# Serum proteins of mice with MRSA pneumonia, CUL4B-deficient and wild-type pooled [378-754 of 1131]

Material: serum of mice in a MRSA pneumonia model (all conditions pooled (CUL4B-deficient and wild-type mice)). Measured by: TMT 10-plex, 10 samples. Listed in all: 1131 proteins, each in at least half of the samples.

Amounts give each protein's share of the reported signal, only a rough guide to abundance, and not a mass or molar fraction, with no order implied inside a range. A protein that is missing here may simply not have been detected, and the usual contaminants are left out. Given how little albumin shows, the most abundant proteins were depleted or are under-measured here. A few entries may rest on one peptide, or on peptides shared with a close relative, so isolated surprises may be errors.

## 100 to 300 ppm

| gene | protein name |
| --- | --- |
| 2210010C04Rik | RIKEN cDNA 2210010C04 gene |
| Actn1 | Alpha-actinin-1 |
| Actr2 | Actin-related protein 2 |
| Actr3 | Actin-related protein 3 |
| Adgre5 | Adhesion G protein-coupled receptor E5 |
| Adgrf5 | Adhesion G protein-coupled receptor F5 |
| Ahcy | Adenosylhomocysteinase |
| Alox12 | Polyunsaturated fatty acid lipoxygenase ALOX12 |
| Amy2a5 | Pancreatic alpha-amylase 2a5 |
| Angpt1 | Angiopoietin-1 |
| Apeh | Acyl-peptide hydrolase |
| Apoc4 | Apolipoprotein C-IV |
| Arhgdia | Rho GDP-dissociation inhibitor 1 |
| Asl | Argininosuccinate lyase |
| Atic | Bifunctional purine biosynthesis protein ATIC |
| Bin2 | Bridging integrator 2 |
| Camp | Cathelicidin antimicrobial peptide |
| Cd44 | CD44 antigen |
| Cd93 | Complement component C1q receptor |
| Cdh1 | Cadherin-1 |
| Cdh17 | Cadherin-17 |
| Cela1 | Chymotrypsin-like elastase family member 1 |
| Clec11a | C-type lectin domain family 11 member A |
| Clec4f | C-type lectin domain family 4 member F |
| Cnn2 | Calponin-2 |
| Col1a2 | Collagen alpha-2(I) chain |
| Cotl1 | Coactosin-like protein |
| Cst6 | Cystatin E/M |
| Ctsa | Carboxypeptidase |
| Ctss | Cathepsin S |
| Dhrs11 | Dehydrogenase/reductase SDR family member 11 |
| Dkk3 | Dickkopf-related protein 3 |
| Dnpep | Aspartyl aminopeptidase |
| Dsg2 | Desmoglein-2 |
| Dspp | Dentin sialophosphoprotein |
| Eif5a | Eukaryotic translation initiation factor 5A |
| Enah | Protein enabled homolog |
| Erap1 | Endoplasmic reticulum aminopeptidase 1 |
| Esd | S-formylglutathione hydrolase |
| Fabp4 | Fatty acid-binding protein, adipocyte |
| Fah | Fumarylacetoacetase |
| Fasn | Fatty acid synthase |
| Fgl1 | Fibrinogen-like protein 1 |
| Fh | Fumarate hydratase, mitochondrial |
| Gdi2 | Rab GDP dissociation inhibitor beta |
| Gm5938 | Predicted gene 5938 |
| Gpt | Alanine aminotransferase 1 |
| Gsr | Glutathione reductase, mitochondrial |
| Gstm1 | Glutathione S-transferase Mu 1 |
| Hbb-b1 | Hemoglobin subunit beta-1 |
| Idh1 | Isocitrate dehydrogenase [NADP] cytoplasmic |
| Igf1 | Insulin-like growth factor I |
| Ighv1-12 | Immunoglobulin heavy variable V1-12 |
| Ighv1-15 | Immunoglobulin heavy variable 1-15 |
| Ighv1-19 | Immunoglobulin heavy variable V1-19 |
| Ighv1-34 | Immunoglobulin heavy variable 1-34 |
| Ighv1-39 | Immunoglobulin heavy variable 1-39 |
| Ighv1-4 | Immunoglobulin heavy variable 1-4 |
| Ighv1-69 | Immunoglobulin heavy variable 1-69 |
| Ighv1-71 | Immunoglobulin heavy variable 1-71 |
| Ighv1-74 | Immunoglobulin heavy variable V1-74 |
| Ighv1-78 | Immunoglobulin heavy variable 1-78 |
| Ighv1-80 | Immunoglobulin heavy variable 1-80 |
| Ighv1-9 | Immunoglobulin heavy variable V1-9 |
| Ighv10-1 | Immunoglobulin heavy variable 10-1 |
| Ighv11-2 | Immunoglobulin heavy variable V11-2 |
| Ighv14-3 | Immunoglobulin heavy variable V14-3 |
| Ighv5-17 | Immunoglobulin heavy variable 5-17 |
| Ighv5-9 | Immunoglobulin heavy variable 5-9 |
| Ighv5-9-1 | Immunoglobulin heavy variable 5-9-1 |
| Ighv8-12 | Immunoglobulin heavy variable V8-12 |
| Ighv8-5 | Immunoglobulin heavy variable V8-5 |
| Ighv9-2 | Immunoglobulin heavy variable V9-2 |
| Igkv10-94 | Immunoglobulin kappa variable 10-94 |
| Igkv12-98 | Immunoglobulin kappa variable 12-98 |
| Igkv13-84 | Immunoglobulin kappa chain variable 13-84 |
| Igkv14-126 | Immunoglobulin kappa variable 14-126 |
| Igkv19-93 | Immunoglobulin kappa chain variable 19-93 |
| Igkv4-57 | Immunoglobulin kappa variable 4-57 |
| Igkv4-58 | Immunoglobulin kappa variable 4-58 |
| Igkv4-63 | Immunoglobulin kappa variable 4-63 |
| Igkv6-15 | Immunoglobulin kappa variable 6-15 |
| Igkv6-23 | Immunoglobulin kappa variable 6-23 |
| Igkv6-29 | Immunoglobulin kappa chain variable 6-29 |
| Igkv6-32 | Immunoglobulin kappa variable 6-32 |
| Igkv8-21 | Immunoglobulin kappa variable 8-21 |
| Igkv8-28 | Immunoglobulin kappa variable 8-28 |
| Igkv9-124 | Immunoglobulin kappa chain variable 9-124 |
| Ilk | Scaffold protein ILK |
| Itgb1 | Integrin beta-1 |
| Itgb3 | Integrin beta-3 |
| Klk1 | Kallikrein-1 |
| Lcn2 | Neutrophil gelatinase-associated lipocalin |
| Lipc | Hepatic triacylglycerol lipase |
| Lyz2 | Lysozyme C-2 |
| Mdh1 | Malate dehydrogenase, cytoplasmic |
| Mertk | Tyrosine-protein kinase Mer |
| Msn | Moesin |
| Mug2 | Murinoglobulin-2 |
| Mup4 | Major urinary protein 4 |
| Myl1 | Myosin light chain 1/3, skeletal muscle isoform |
| Myl6 | Myosin light polypeptide 6 |
| Napsa | Napsin-A |
| Ngp | Neutrophilic granule protein |
| Nucb1 | Nucleobindin-1 |
| Obp1b | Odorant-binding protein 1b |
| Olfm1 | Noelin |
| Opa1 | Dynamin-like GTPase OPA1, mitochondrial |
| P01631 | Ig kappa chain V-II region 26-10 |
| P01643 | Ig kappa chain V-V region MOPC 173 |
| P01723 | Ig lambda-1 chain V region |
| P03977 | Ig kappa chain V-III region 50S10.1 |
| Park7 | Parkinson disease protein 7 homolog |
| Pdgfra | Platelet-derived growth factor receptor alpha |
| Pepd | Xaa-Pro dipeptidase |
| Pf4 | Platelet factor 4 |
| Pfkm | ATP-dependent 6-phosphofructokinase, muscle type |
| Pgp | Glycerol-3-phosphate phosphatase |
| Pigr | Polymeric immunoglobulin receptor |
| Plod1 | Procollagen-lysine,2-oxoglutarate 5-dioxygenase 1 |
| Ppic | Peptidyl-prolyl cis-trans isomerase C |
| Psmb2 | Proteasome subunit beta type-2 |
| Psmb5 | Proteasome subunit beta type-5 |
| Psmb8 | Proteasome subunit beta type-8 |
| Psme1 | Proteasome activator complex subunit 1 |
| Ptgds | Prostaglandin-H2 D-isomerase |
| Ptprg | Receptor-type tyrosine-protein phosphatase gamma |
| Rab1a | Ras-related protein Rab-1A |
| Rassf8 | Ras association domain-containing protein 8 |
| Retnlg | Resistin-like gamma |
| Rnase4 | Ribonuclease 4 |
| Rsu1 | Ras suppressor protein 1 |
| Scgb2b24 | Secretoglobin family 2B member 24 |
| Selenbp1 | Methanethiol oxidase |
| Serpinb6d | OTTMUSG00000000712 protein |
| Tfpi | Tissue factor pathway inhibitor |
| Tgfb1 | Transforming growth factor beta-1 proprotein |
| Timp2 | Metalloproteinase inhibitor 2 |
| Treml1 | Trem-like transcript 1 protein |
| Ttn | Titin |
| Ube2n | Ubiquitin-conjugating enzyme E2 N |
| Vasn | Vasorin |

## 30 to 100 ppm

| gene name | name |
| --- | --- |
| Acat3 | Acetyl-Coenzyme A acetyltransferase 3 |
| Ache | Acetylcholinesterase |
| Acly | ATP-citrate synthase |
| Adgrl4 | Adhesion G protein-coupled receptor L4 |
| Adh1 | Alcohol dehydrogenase 1 |
| Adsl | Adenylosuccinate lyase |
| Aldh1l1 | Cytosolic 10-formyltetrahydrofolate dehydrogenase |
| Aldh9a1 | 4-trimethylaminobutyraldehyde dehydrogenase |
| Angptl3 | Angiopoietin-related protein 3 |
| Anpep | Aminopeptidase N |
| Antxr2 | Anthrax toxin receptor 2 |
| Apoa5 | Apolipoprotein A-V |
| Arf3 | ADP-ribosylation factor 3 |
| Arg1 | Arginase-1 |
| Arhgdib | Rho GDP-dissociation inhibitor 2 |
| Arhgef7 | Rho guanine nucleotide exchange factor 7 |
| Arpc1b | Actin-related protein 2/3 complex subunit 1B |
| Arpc2 | Actin-related protein 2/3 complex subunit 2 |
| Arpc4 | Actin-related protein 2/3 complex subunit 4 |
| Arpc5 | Actin-related protein 2/3 complex subunit 5 |
| Atox1 | Copper transport protein ATOX1 |
| Atp2a1 | Sarcoplasmic/endoplasmic reticulum calcium ATPase 1 |
| B4galt1 | Beta-1,4-galactosyltransferase 1 |
| Bhmt | Betaine--homocysteine S-methyltransferase 1 |
| Bpifb9b | BPI fold-containing family B, member 9B |
| C1rl | Complement C1r subcomponent-like protein |
| C1s2 | Complement component 1, s subcomponent 2 |
| C2 | Complement C2 |
| Calm2 | Calmodulin-2 |
| Cand1 | Cullin-associated NEDD8-dissociated protein 1 |
| Capn1 | Calpain-1 catalytic subunit |
| Capn2 | Calpain-2 catalytic subunit |
| Cct8 | CCT-theta |
| Cd14 | Monocyte differentiation antigen CD14 |
| Cd163 | Scavenger receptor cysteine-rich type 1 protein M130 |
| Cd177 | CD177 antigen |
| Cdc42 | Cell division control protein 42 homolog |
| Ceacam1 | Cell adhesion molecule CEACAM1 |
| Ces2c | Acylcarnitine hydrolase |
| Ces3a | Carboxylesterase 3A |
| Cfap61 | Cilia- and flagella-associated protein 61 |
| Cgref1 | Cell growth regulator with EF hand domain protein 1 |
| Chia | Acidic mammalian chitinase |
| Clic1 | Chloride intracellular channel protein 1 |
| Cltc | Clathrin heavy chain 1 |
| Cndp2 | Cytosolic non-specific dipeptidase |
| Col3a1 | Collagen alpha-1(III) chain |
| Colec10 | Collectin-10 |
| Comp | Cartilage oligomeric matrix protein |
| Coro1b | Coronin-1B |
| Crisp1 | Cysteine-rich secretory protein 1 |
| Csf1 | Macrophage colony-stimulating factor 1 |
| Csrp1 | Cysteine and glycine-rich protein 1 |
| Cth | Cystathionine gamma-lyase |
| Ctsc | Dipeptidyl peptidase 1 |
| Ctse | Cathepsin E |
| Cyb5a | Cytochrome b5 |
| Dars1 | Aspartate--tRNA ligase, cytoplasmic |
| Dld | Dihydrolipoyl dehydrogenase, mitochondrial |
| Dpep2 | Dipeptidase 2 |
| Dpp4 | Dipeptidyl peptidase 4 |
| Dstn | Destrin |
| Eef1g | Elongation factor 1-gamma |
| Eef2 | Elongation factor 2 |
| Ehd4 | EH domain-containing protein 4 |
| Enpp2 | Autotaxin |
| Ext2 | Exostosin-2 |
| Fabp3 | Fatty acid-binding protein, heart |
| Fam20c | Extracellular serine/threonine protein kinase FAM20C |
| Fbln5 | Fibulin-5 |
| Fhl1 | Four and a half LIM domains protein 1 |
| Fn3krp | Ketosamine-3-kinase |
| Frmpd1 | FERM and PDZ domain-containing protein 1 |
| Fstl1 | Follistatin-related protein 1 |
| Fth1 | Ferritin |
| Ftl1 | Ferritin light chain 1 |
| Galnt2 | Polypeptide N-acetylgalactosaminyltransferase 2 |
| Ganab | Neutral alpha-glucosidase AB |
| Gclc | Glutamate--cysteine ligase catalytic subunit |
| Ggh | Gamma-glutamyl hydrolase |
| Ghr | Growth hormone receptor |
| Glo1 | Lactoylglutathione lyase |
| Glud1 | Glutamate dehydrogenase 1, mitochondrial |
| Gm14744 | Predicted gene 14744 |
| Gnptg | N-acetylglucosamine-1-phosphotransferase subunit gamma |
| Gpd1 | Glycerol-3-phosphate dehydrogenase |
| Gpx4 | Phospholipid hydroperoxide glutathione peroxidase GPX4 |
| Gsta4 | Glutathione S-transferase A4 |
| Gstp1 | Glutathione S-transferase P 1 |
| H2-Q1 | Histocompatibility 2, Q region locus 1 |
| H2bc3 | Histone H2B type 1-B |
| Hagh | Hydroxyacylglutathione hydrolase, mitochondrial |
| Hamp | Hepcidin |
| Hexa | Beta-hexosaminidase subunit alpha |
| Hgd | Homogentisate 1,2-dioxygenase |
| Hpse | Heparanase |
| Hsp90ab1 | Heat shock protein HSP 90-beta |
| Hyou1 | Hypoxia up-regulated protein 1 |
| Icosl | Icos ligand |
| Ifi47 | GTP-binding protein |
| Igfbp2 | Insulin-like growth factor-binding protein 2 |
| Igfbp5 | Insulin-like growth factor-binding protein 5 |
| Ighv1-11 | Immunoglobulin heavy variable V1-11 |
| Ighv1-20 | Immunoglobulin heavy variable V1-20 |
| Ighv1-36 | Immunoglobulin heavy variable 1-36 |
| Ighv1-5 | Immunoglobulin heavy variable V1-5 |
| Ighv1-52 | Immunoglobulin heavy variable 1-52 |
| Ighv1-54 | Immunoglobulin heavy variable V1-54 |
| Ighv1-63 | Immunoglobulin heavy variable V1-63 |
| Ighv1-66 | Immunoglobulin heavy variable 1-66 |
| Ighv1-75 | Immunoglobulin heavy variable 1-75 |
| Ighv1-85 | Immunoglobulin heavy variable 1-85 |
| Ighv10-3 | Immunoglobulin heavy variable V10-3 |
| Ighv13-2 | Immunoglobulin heavy variable 13-2 |
| Ighv14-4 | Immunoglobulin heavy variable 14-4 |
| Ighv2-2 | Immunoglobulin heavy variable 2-2 |
| Ighv2-6 | Immunoglobulin heavy variable 2-6 |
| Ighv5-4 | Immunoglobulin heavy variable 5-4 |
| Ighv7-4 | Immunoglobulin heavy variable 7-4 |
| Igkv1-133 | Immunoglobulin kappa variable 1-133 |
| Igkv12-38 | Immunoglobulin kappa chain variable 12-38 |
| Igkv13-85 | Immunoglobulin kappa chain variable 13-85 |
| Igkv2-109 | Immunoglobulin kappa variable 2-109 |
| Igkv2-137 | Immunoglobulin kappa chain variable 2-137 |
| Igkv3-1 | Immunoglobulin kappa variable 3-1 |
| Igkv3-7 | Immunoglobulin kappa variable 3-7 |
| Igkv4-50 | Immunoglobulin kappa variable 4-50 |
| Igkv4-55 | Immunoglobulin kappa variable 4-55 |
| Igkv4-57-1 | Immunoglobulin kappa variable 4-57-1 |
| Igkv4-68 | Immunoglobulin kappa variable 4-68 |
| Igkv4-81 | Immunoglobulin kappa variable 4-81 |
| Igkv5-37 | Immunoglobulin kappa variable 5-37 |
| Igkv5-39 | Immunoglobulin kappa variable 5-39 |
| Igkv5-43 | Immunoglobulin kappa chain variable 5-43 |
| Igkv5-45 | Immunoglobulin kappa chain variable 5-45 |
| Igkv5-48 | Immunoglobulin kappa variable 5-48 |
| Igkv6-14 | Immunoglobulin kappa variable 6-14 |
| Iglv2 | Immunoglobulin lambda variable 2 |
| Il18bp | Interleukin-18-binding protein |
| Il1r2 | Interleukin-1 receptor type 2 |
| Isg15 | Ubiquitin-like protein ISG15 |
| Itga2b | Integrin alpha-IIb |
| Itgb2 | Integrin beta |
| Klk1b26 | Kallikrein 1-related peptidase b26 |
| Kpnb1 | Importin subunit beta-1 |
| L1cam | Neural cell adhesion molecule L1 |
| Lamp1 | Lysosome-associated membrane glycoprotein 1 |
| Lgals1 | Galectin-1 |
| Lgals3 | Galectin-3 |
| Lgals3bp | Galectin-3-binding protein |
| Loxl1 | Lysyl oxidase homolog |
| Lpl | Lipoprotein lipase |
| Mb | Myoglobin |
| Mcpt1 | Mast cell protease 1 |
| Minpp1 | Multiple inositol polyphosphate phosphatase 1 |
| Mmp19 | Matrix metalloproteinase-19 |
| Mmp8 | Neutrophil collagenase |
| Mrc1 | Macrophage mannose receptor 1 |
| Mthfd1 | C-1-tetrahydrofolate synthase, cytoplasmic |
| Mucl2 | Mucin-like protein 2 |
| Mybpc2 | Myosin-binding protein C, fast-type |
| Myl11 | Myosin regulatory light chain 11 |
| Myl12b | Myosin regulatory light chain 12B |
| Myl9 | Myosin regulatory light polypeptide 9 |
| Nbl1 | Neuroblastoma suppressor of tumorigenicity 1 |
| Neo1 | Neogenin |
| Oaf | Out at first protein homolog |
| P01628 | Ig kappa chain V-II region MOPC 511 |
| P01629 | Ig kappa chain V-II region 2S1.3 |
| P01660 | Ig kappa chain V-III region PC 3741/TEPC 111 |
| P01662 | Ig kappa chain V-III region ABPC 22/PC 9245 |
| P01665 | Ig kappa chain V-III region PC 7043 |
| P01671 | Ig kappa chain V-III region PC 7175 |
| P01807 | Ig heavy chain V region X44 |
| P01819 | Ig heavy chain V region MOPC 141 |
| Parvb | Beta-parvin |
| Pcdh12 | Protocadherin-12 |
| Pebp1 | Phosphatidylethanolamine-binding protein 1 |
| Pecam1 | Platelet endothelial cell adhesion molecule |
| Pgam1 | Phosphoglycerate mutase 1 |
| Pgm1 | Phosphoglucomutase-1 |
| Pip4k2c | Phosphatidylinositol 5-phosphate 4-kinase type-2 gamma |
| Pkd2 | Polycystin-2 |
| Plxdc2 | Plexin domain-containing protein 2 |
| Plxnb2 | Plexin-B2 |
| Pm20d1 | N-fatty-acyl-amino acid synthase/hydrolase PM20D1 |
| Pnpo | Pyridoxine-5'-phosphate oxidase |
| Ppib | Peptidyl-prolyl cis-trans isomerase B |
| Ppp2r1a | Serine/threonine-protein phosphatase 2A 65 kDa regulatory subunit A alpha isoform |
| Prdx5 | Thioredoxin-dependent peroxiredoxin |
| Procr | Endothelial protein C receptor |
| Psma2 | Proteasome subunit alpha type-2 |
| Psmb10 | Proteasome subunit beta type-10 |
| Psmb6 | Proteasome subunit beta type-6 |
| Psmb9 | Proteasome subunit beta |
| Psmc1 | 26S proteasome regulatory subunit 4 |
| Psmd5 | 26S proteasome non-ATPase regulatory subunit 5 |
| Ptges3 | Prostaglandin E synthase 3 |
| Pygl | Glycogen phosphorylase, liver form |
| Rab11b | Ras-related protein Rab-11B |
| Rab39b | Ras-related protein Rab-39B |
| Rad23a | UV excision repair protein RAD23 homolog A |
| Rad50 | DNA repair protein RAD50 |
| Ranbp1 | Ran-specific GTPase-activating protein |
| Reg3b | Regenerating islet-derived protein 3-beta |
| Rhoa | Transforming protein RhoA |
| Rnase2b | Ribonuclease 2B |
| Rnpep | Aminopeptidase B |
| S100a9 | Protein S100-A9 |
| Scgb2b2 | Secretoglobin family 2B member 2 |
| Sele | E-selectin |
| Selp | P-selectin |
| Serpinb1a | Leukocyte elastase inhibitor A |
| Slc3a2 | Amino acid transporter heavy chain SLC3A2 |
| Slf2 | SMC5-SMC6 complex localization factor protein 2 |
| Spp1 | Osteopontin |
| Sri | Sorcin |
| Stip1 | Stress-induced-phosphoprotein 1 |
| Susd5 | Sushi domain-containing 5 |
| Tmprss13 | Transmembrane protease serine 13 |
| Tpp1 | Tripeptidyl-peptidase 1 |
| Tubb4a | Tubulin beta-4A chain |
| Tubb5 | Tubulin beta-5 chain |
| Uba6 | Ubiquitin-like modifier-activating enzyme 6 |
| Ube2l3 | Ubiquitin-conjugating enzyme E2 L3 |
| Ugp2 | UTP--glucose-1-phosphate uridylyltransferase |
| Usp5 | Ubiquitin carboxyl-terminal hydrolase 5 |
| Ywhae | 14-3-3 protein epsilon |
| Ywhag | 14-3-3 protein gamma |
| Ywhah | 14-3-3 protein eta |
| Zbtb38 | Zinc finger and BTB domain-containing 38 |
| Zyx | Zyxin |

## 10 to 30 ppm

| symbol | protein name |
| --- | --- |
| Ide | Insulin-degrading enzyme |
| Lrrn4 | Leucine-rich repeat neuronal protein 4 |
| Lyve1 | Lymphatic vessel endothelial hyaluronic acid receptor 1 |